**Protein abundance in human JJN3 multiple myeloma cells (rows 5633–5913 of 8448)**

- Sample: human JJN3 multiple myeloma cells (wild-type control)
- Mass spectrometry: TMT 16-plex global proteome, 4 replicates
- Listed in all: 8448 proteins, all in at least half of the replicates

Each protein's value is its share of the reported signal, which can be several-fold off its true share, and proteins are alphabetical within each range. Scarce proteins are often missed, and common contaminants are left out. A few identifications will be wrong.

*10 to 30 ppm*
- ABHD11 sn-1-specific diacylglycerol lipase ABHD11
- ADAT3 Probable inactive tRNA-specific adenosine deaminase-like protein 3
- ALDH1L1 Cytosolic 10-formyltetrahydrofolate dehydrogenase
- ALG13 UDP-N-acetylglucosamine transferase subunit ALG13
- ANKRD50 Ankyrin repeat domain-containing protein 50
- AP1S1 AP-1 complex subunit sigma-1A
- ARFIP2 Arfaptin-2
- ARHGAP12 Rho GTPase-activating protein 12
- ARL13B ADP-ribosylation factor-like protein 13B
- ASRGL1 Isoaspartyl peptidase/L-asparaginase
- ATF7 Cyclic AMP-dependent transcription factor ATF-7
- ATG4C Cysteine protease ATG4C
- ATP13A2 Polyamine-transporting ATPase 13A2
- ATP5F1D ATP synthase F(1) complex subunit delta, mitochondrial
- ATP6V0C V-type proton ATPase 16 kDa proteolipid subunit c
- ATP6V1G1 V-type proton ATPase subunit G 1
- ATRN Attractin
- ATXN1 Ataxin-1
- ATXN7L3B Ataxin-7-like protein 3B
- B2M Beta-2-microglobulin
- BAK1 Bcl-2 homologous antagonist/killer
- BCL9L B-cell CLL/lymphoma 9-like protein
- BIN1 Myc box-dependent-interacting protein 1
- BNIP2 BCL2/adenovirus E1B 19 kDa protein-interacting protein 2
- BRIP1 Fanconi anemia group J protein
- BRMS1L Breast cancer metastasis-suppressor 1-like protein
- CASKIN2 Caskin-2
- CCDC71 Coiled-coil domain-containing protein 71
- CD70 CD70 antigen
- CD96 T-cell surface protein tactile
- CDAN1 Codanin-1
- CDK16 Cyclin-dependent kinase 16
- CENPH Centromere protein H
- CEP120 Centrosomal protein of 120 kDa
- CEP135 Centrosomal protein of 135 kDa
- CEP20 Centrosomal protein 20
- CEP41 Centrosomal protein of 41 kDa
- CFAP36 Cilia- and flagella-associated protein 36
- CHFR E3 ubiquitin-protein ligase CHFR
- CHRNA5 Neuronal acetylcholine receptor subunit alpha-5
- CIAO2A Cytosolic iron-sulfur assembly component 2A
- CINP Cyclin-dependent kinase 2-interacting protein
- CLCN7 H(+)/Cl(-) exchange transporter 7
- CLU Clusterin
- CNTROB Centrobin
- COA3 Cytochrome c oxidase assembly factor 3 homolog, mitochondrial
- COMMD8 COMM domain-containing protein 8
- COX15 Heme A synthase COX15
- COX19 Cytochrome c oxidase assembly protein COX19
- CRAMP1 Protein cramped-like
- CTU1 Cytoplasmic tRNA 2-thiolation protein 1
- CUEDC2 CUE domain-containing protein 2
- DCAF16 DDB1- and CUL4-associated factor 16
- DCAF5 DDB1- and CUL4-associated factor 5
- DCTN5 Dynactin subunit 5
- DCUN1D3 DCN1-like protein 3
- DDIT4 DNA damage-inducible transcript 4 protein
- DENND10/DENND10P1 DENN domain-containing protein 10
- DERA Deoxyribose-phosphate aldolase
- DHRS1 Dehydrogenase/reductase SDR family member 1
- DHRS11 Dehydrogenase/reductase SDR family member 11
- DIMT1 Dimethyladenosine transferase
- DIPK2A Divergent protein kinase domain 2A
- DLG3 Disks large homolog 3
- DMAC2 Distal membrane-arm assembly complex protein 2
- DNAAF10 Dynein axonemal assembly factor 10
- E2F5 Transcription factor E2F5
- EEF2KMT/FAM86B2/FAM86B1 Protein-lysine N-methyltransferase EEF2KMT
- ELP5 Elongator complex protein 5
- EMC2 ER membrane protein complex subunit 2
- EXOC6B Exocyst complex component 6B
- EXOSC5 Exosome complex component RRP46
- FAAP100 Fanconi anemia core complex-associated protein 100
- FAM193A Protein FAM193A
- FAM8A1 Protein FAM8A1
- FARP2 FERM, ARHGEF and pleckstrin domain-containing protein 2
- FBXO22 F-box only protein 22
- FIGNL1 Fidgetin-like protein 1
- FIZ1 Flt3-interacting zinc finger protein 1
- FKBP11 Peptidyl-prolyl cis-trans isomerase FKBP11
- FKBP9 Peptidyl-prolyl cis-trans isomerase FKBP9
- FOXJ2 Forkhead box protein J2
- FOXP1 Forkhead box protein P1
- FRA10AC1 Protein FRA10AC1
- FSD1 Fibronectin type III and SPRY domain-containing protein 1
- FXN Frataxin, mitochondrial
- GAMT Guanidinoacetate N-methyltransferase
- GANC Neutral alpha-glucosidase C
- GDAP2 Ganglioside-induced differentiation-associated protein 2
- GLIPR1 Glioma pathogenesis-related protein 1
- GLUL Glutamine synthetase
- GMEB2 Glucocorticoid modulatory element-binding protein 2
- GMNN Geminin
- GNA11 Guanine nucleotide-binding protein subunit alpha-11
- GNPTAB N-acetylglucosamine-1-phosphotransferase subunits alpha/beta
- GSPT2 Eukaryotic peptide chain release factor GTP-binding subunit ERF3B
- GSTM3 Glutathione S-transferase Mu 3
- HAGH Hydroxyacylglutathione hydrolase, mitochondrial
- HAUS2 HAUS augmin-like complex subunit 2
- HDDC2 5'-deoxynucleotidase HDDC2
- HELB DNA helicase B
- HINT3 Adenosine 5'-monophosphoramidase HINT3
- HOMER1 Homer protein homolog 1
- HOOK2 Protein Hook homolog 2
- HSPA12A Heat shock 70 kDa protein 12A
- IGFLR1 IGF-like family receptor 1
- INO80D INO80 complex subunit D
- IQCB1 IQ calmodulin-binding motif-containing protein 1
- IQGAP3 Ras GTPase-activating-like protein IQGAP3
- JRKL Jerky protein homolog-like
- JUNB Transcription factor JunB
- JUND Transcription factor JunD
- KCNN3 Small conductance calcium-activated potassium channel protein 3
- KCTD5 BTB/POZ domain-containing protein KCTD5
- KDM1B Lysine-specific histone demethylase 2
- KHDRBS2 KH domain-containing, RNA-binding, signal transduction-associated protein 2
- KIF5A Kinesin heavy chain isoform 5A
- KIZ Centrosomal protein kizuna
- LAMP2 Lysosome-associated membrane glycoprotein 2
- LGALSL Galectin-related protein
- LLPH Protein LLP homolog
- LMF2 Lipase maturation factor 2
- LPCAT3 Lysophospholipid acyltransferase 5
- LRR1 Leucine-rich repeat protein 1
- LTBP4 Latent-transforming growth factor beta-binding protein 4
- LYPLAL1 Lysophospholipase-like protein 1
- MAF1 Repressor of RNA polymerase III transcription MAF1 homolog
- MAFK Transcription factor MafK
- MAP4K5 Mitogen-activated protein kinase kinase kinase kinase 5
- MAPK8IP3 C-Jun-amino-terminal kinase-interacting protein 3
- MAST2 Microtubule-associated serine/threonine-protein kinase 2
- MDK Midkine
- MEA1 Male-enhanced antigen 1
- MELK Maternal embryonic leucine zipper kinase
- METTL9 Protein-L-histidine N-pros-methyltransferase
- MKKS Alternative protein MKKS
- MLC1 Membrane protein MLC1
- MRPL10 Large ribosomal subunit protein uL10m
- MRPL32 Large ribosomal subunit protein bL32m
- MRPL49 Large ribosomal subunit protein mL49
- MRPL52 Large ribosomal subunit protein mL52
- MRPS33 Small ribosomal subunit protein mS33
- MTCH1 Mitochondrial carrier homolog 1
- MTCL2 Microtubule cross-linking factor 2
- MTFP1 Mitochondrial fission process protein 1
- MTG2 Mitochondrial ribosome-associated GTPase 2
- MTHFS 5-formyltetrahydrofolate cyclo-ligase
- MUL1 Mitochondrial ubiquitin ligase activator of NFKB 1
- MUS81 Structure-specific endonuclease subunit MUS81
- MYO9A Unconventional myosin-IXa
- N4BP2L2 NEDD4-binding protein 2-like 2
- NCAM2 Neural cell adhesion molecule 2
- NCBP2 Nuclear cap-binding protein subunit 2
- NDUFA2 NADH dehydrogenase [ubiquinone] 1 alpha subcomplex subunit 2
- NDUFA6 NADH dehydrogenase [ubiquinone] 1 alpha subcomplex subunit 6
- NDUFB5 NADH dehydrogenase [ubiquinone] 1 beta subcomplex subunit 5, mitochondrial
- NECAP1 Adaptin ear-binding coat-associated protein 1
- NFAT5 Nuclear factor of activated T-cells 5
- NFYC Nuclear transcription factor Y subunit gamma
- NKAP NF-kappa-B-activating protein
- NKAPD1 Uncharacterized protein NKAPD1
- NPRL3 GATOR1 complex protein NPRL3
- NPTN Neuroplastin
- NQO2 Ribosyldihydronicotinamide dehydrogenase [quinone]
- NSL1 Kinetochore-associated protein NSL1 homolog
- NTHL1 Endonuclease III-like protein 1
- NUFIP1 FMR1-interacting protein NUFIP1
- OARD1 ADP-ribose glycohydrolase OARD1
- OSBPL7 Oxysterol-binding protein-related protein 7
- PALS1 Protein PALS1
- PANX1 Pannexin-1
- PCBD1 Pterin-4-alpha-carbinolamine dehydratase
- PCGF5 Polycomb group RING finger protein 5
- PDCD2 Programmed cell death protein 2
- PDE4A 3',5'-cyclic-AMP phosphodiesterase 4A
- PDE7A High affinity 3',5'-cyclic-AMP phosphodiesterase 7A
- PDK3 [Pyruvate dehydrogenase (acetyl-transferring)] kinase isozyme 3, mitochondrial
- PGGT1B Geranylgeranyl transferase type-1 subunit beta
- PHF19 PHD finger protein 19
- PIGN GPI ethanolamine phosphate transferase 1
- PIP5K1C Phosphatidylinositol 4-phosphate 5-kinase type-1 gamma
- PLEKHM2 Pleckstrin homology domain-containing family M member 2
- POLR2D DNA-directed RNA polymerase II subunit RPB4
- POLR3K DNA-directed RNA polymerase III subunit RPC10
- POM121C Nuclear envelope pore membrane protein POM 121C
- POMGNT1 Protein O-linked-mannose beta-1,2-N-acetylglucosaminyltransferase 1
- PPM1F Protein phosphatase 1F
- PPP4C Serine/threonine-protein phosphatase 4 catalytic subunit
- PRDM10 PR domain zinc finger protein 10
- PREX1 Phosphatidylinositol 3,4,5-trisphosphate-dependent Rac exchanger 1 protein
- PRMT7 Protein arginine N-methyltransferase 7
- PRR11 Proline-rich protein 11
- PRR3 Proline-rich protein 3
- PSMG4 Proteasome assembly chaperone 4
- PTDSS1 Phosphatidylserine synthase 1
- PURB Transcriptional regulator protein Pur-beta
- PXMP2 Peroxisomal membrane protein 2
- PYROXD1 Pyridine nucleotide-disulfide oxidoreductase domain-containing protein 1
- QSOX1 Sulfhydryl oxidase 1
- RAB3IP Rab-3A-interacting protein
- RAB43 Ras-related protein Rab-43
- RAB4B Ras-related protein Rab-4B
- RABIF Guanine nucleotide exchange factor MSS4
- RALB Ras-related protein Ral-B
- RETREG2 Reticulophagy regulator 2
- RFT1 Man(5)GlcNAc(2)-PP-dolichol translocation protein RFT1
- RFX7 DNA-binding protein RFX7
- RNF168 E3 ubiquitin-protein ligase RNF168
- RUSC1 AP-4 complex accessory subunit RUSC1
- SCRN1 Secernin-1
- SCRN2 Secernin-2
- SDHAF3 Succinate dehydrogenase assembly factor 3, mitochondrial
- SEMA4C Semaphorin-4C
- SEPTIN3 Neuronal-specific septin-3
- SERGEF Secretion-regulating guanine nucleotide exchange factor
- SERINC1 Serine incorporator 1
- SESN1 Sestrin-1
- SF3B4 Splicing factor 3B subunit 4
- SH2B2 SH2B adapter protein 2
- SH3RF3 E3 ubiquitin-protein ligase SH3RF3
- SHARPIN Sharpin
- SHQ1 Protein SHQ1 homolog
- SIRT6 NAD-dependent protein deacylase sirtuin-6
- SKI Ski oncogene
- SLC27A3 Long-chain fatty acid transport protein 3
- SMG9 Nonsense-mediated mRNA decay factor SMG9
- SORBS2 Sorbin and SH3 domain-containing protein 2
- SPRYD7 SPRY domain-containing protein 7
- SS18 Protein SSXT
- STK38L Serine/threonine-protein kinase 38-like
- STX17 Syntaxin-17
- SULF2 Extracellular sulfatase Sulf-2
- SUOX Sulfite oxidase, mitochondrial
- SURF1 Surfeit locus protein 1
- SV2A Synaptic vesicle glycoprotein 2A
- TAB3 TGF-beta-activated kinase 1 and MAP3K7-binding protein 3
- TBC1D10A TBC1 domain family member 10A
- TBC1D20 TBC1 domain family member 20
- TCF4 Transcription factor 4
- TCP11L1 T-complex protein 11-like protein 1
- TDP2 Tyrosyl-DNA phosphodiesterase 2
- TEP1 Telomerase protein component 1
- TESC Calcineurin B homologous protein 3
- TIMM29 Mitochondrial import inner membrane translocase subunit Tim29
- TINF2 TERF1-interacting nuclear factor 2
- TLN2 Talin-2
- TMEM120B Transmembrane protein 120B
- TMEM245 Transmembrane protein 245
- TMEM97 Sigma intracellular receptor 2
- TMOD2 Tropomodulin-2
- TOMM6 Mitochondrial import receptor subunit TOM6 homolog
- TPRKB EKC/KEOPS complex subunit TPRKB
- TRAF4 TNF receptor-associated factor 4
- TRIM5 Tripartite motif-containing protein 5
- TROAP Tastin
- TTC19 Tetratricopeptide repeat protein 19, mitochondrial
- UFC1 Ubiquitin-fold modifier-conjugating enzyme 1
- UGT8 2-hydroxyacylsphingosine 1-beta-galactosyltransferase
- UNC119B Protein unc-119 homolog B
- UPRT Uracil phosphoribosyltransferase homolog
- USF2 Upstream stimulatory factor 2
- USP46/USP12 Ubiquitin carboxyl-terminal hydrolase 46
- UXT Protein UXT
- VAMP4 Vesicle-associated membrane protein 4
- VAMP5 Vesicle-associated membrane protein 5
- VMA12 Vacuolar ATPase assembly protein VMA12
- VMP1 Vacuole membrane protein 1
- VRK2 Serine/threonine-protein kinase VRK2
- VSNL1 Visinin-like protein 1
- WDR4 tRNA (guanine-N(7)-)-methyltransferase non-catalytic subunit WDR4
- WDR45 WD repeat domain phosphoinositide-interacting protein 4
- WDR54 WD repeat-containing protein 54
- XYLB Xylulose kinase
- YY1AP1 YY1-associated protein 1
- ZFAND6 AN1-type zinc finger protein 6
- ZNF414 Zinc finger protein 414
- ZNF511 Zinc finger protein 511
- ZNF526 Zinc finger protein 526
- ZNF581 Zinc finger protein 581
- ZNF706 Zinc finger protein 706
- ZNHIT3 Zinc finger HIT domain-containing protein 3